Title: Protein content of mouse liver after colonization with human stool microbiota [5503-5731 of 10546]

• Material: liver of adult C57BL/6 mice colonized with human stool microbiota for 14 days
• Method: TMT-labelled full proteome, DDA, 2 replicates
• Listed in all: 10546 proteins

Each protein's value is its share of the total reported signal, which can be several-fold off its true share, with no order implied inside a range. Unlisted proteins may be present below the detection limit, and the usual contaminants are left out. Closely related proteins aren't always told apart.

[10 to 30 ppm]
• Abcc8
• Abcg5
• Abcg8
• Adprh
• Akap11
• Akap7
• Ano10
• Arhgap24
• Arhgef40
• Asah2
• AW551984
• Baiap3
• Bet1
• C1qa
• C2cd4c
• Cavin3
• Ccdc92
• Ccm2
• Ccnh
• Cdc42ep1
• Cfap36
• Clrn3
• Clstn3
• Cox17
• Cpm
• Cyp2j9
• Depdc7
• Dmap1
• Dpy19l4
• Eef2k
• Eif4e2
• Eif4ebp2
• Epm2a
• Fam120b
• Fam171a2
• Fam32a
• Fam76a
• Fat2
• Fbxo10
• Fbxo38
• Fbxo6
• Frmd4a
• Fut8
• Gbp3
• Gga2
• Ggps1
• Gigyf1
• Golph3l
• Gpc1
• Gstp2
• Gtpbp10
• Hecw1
• Hgh1
• Hsbp1
• Ints2
• Irf2bpl
• Itfg1
• Itga3
• Kdm6a
• Kl
• Klhl9
• Klk14
• Ldlrap1
• Leo1
• Lin7b
• Lrrtm4
• Lsp1
• Macrod2
• Marchf5
• Max
• Mbd3
• Mettl16
• Mfap1a
• Mfhas1
• Morc2a
• Mrpl54
• Naalad2
• Nck2
• Ncs1
• Nfrkb
• Nol9
• Notch2
• Nova2
• Npr1
• Nsun6
• Nup43
• Odf2
• Paip2b
• Pex10
• Pld4
• Polr2h
• Pom121
• Pphln1
• Ppp1r13b
• Prkcz
• Psmg3
• Ptgis
• Pum2
• Q3UE31 Uncharacterized protein KIAA0930 homolog
• Qpctl
• Rab23
• Rab31
• Rab8b
• Rbfox2
• Reep1
• Rgs19
• Rilpl1
• Rnaseh2b
• Rnf181
• Rpia
• Rtkn
• Scn8a
• Sdad1
• Secisbp2l
• Selenop
• Serpinb6b
• Sh3rf1
• Slc22a26
• Slc25a17
• Slc5a3
• Slc7a8
• Smg8
• Snupn
• Snx19
• Srgap1
• St6gal1
• Strada
• Stx16
• Tab1
• Timm29
• Tle5
• Tmcc2
• Tmem11
• Trpv2
• Ube3b
• Ulk1
• Unc80
• Uprt
• Utp11
• Vezt
• Zfp91
• Zmym4
• Zmynd11
• Znf365
• Zswim8

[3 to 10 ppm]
• Aaas
• Adgrb3
• Ahr
• Ap5m1
• Arap2
• Arl5a
• Arl6
• Atf1
• Becn1
• C1ra
• Card19
• Cdhr2
• Cdipt
• Cdk5rap2
• Cetn2
• Cic
• Cnn2
• Cnot9
• Cntn4
• Commd10
• Ctu2
• Cwf19l1
• Dcp1a
• Dhrs13
• Dimt1
• Dnajb5
• Dohh
• Dzank1
• Fmn1
• Fra10ac1
• Gnb4
• Grm7
• Hhatl
• Ifit3
• Il6st
• Kat2b
• Kctd10
• Mapk12
• Mcl1
• Mkrn2
• Mrs2
• Mtus2
• N4bp2
• Nos1ap
• P10404 MLV-related proviral Env polyprotein
• Pard6b
• Pla2g7
• Plgrkt
• Prex2
• Prps2
• Prr36
• Psmg2
• Rab34
• Ranbp6
• Ring1
• Rpl7l1
• Sephs1
• Sh3pxd2b
• Shisa7
• Shroom1
• Slc39a10
• Slc6a18
• Slc9a6
• Sppl2a
• Srebf1
• St3gal1
• Sult4a1
• Thap4
• Tiam2
• Tmem41a
• Tpst2
• Trim21
• Ttc3
• Ttc4
• Tulp3
• Txndc15
• Unk
• Uros
• Usp33
• Utp6
• Vnn1
• Vps37c
• Zfand1
• Znf830